**MG 12:0**

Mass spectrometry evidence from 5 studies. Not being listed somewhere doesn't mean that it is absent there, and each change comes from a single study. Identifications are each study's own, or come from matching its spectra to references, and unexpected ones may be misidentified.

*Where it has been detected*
liver (Mus musculus) [3 studies]
feces (Homo sapiens with microbial community) [1 study]
cultured cells (Staphylococcus aureus) [1 study]

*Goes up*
cells of Staphylococcus aureus hVISA strain MM66; VISA mutant 3 vs parent strain MM66: 6.5-fold (n=3)

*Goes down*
cells of Staphylococcus aureus hVISA strain MM66; VISA mutant 2 vs parent strain MM66: quantified only in MM66 parent (n=3)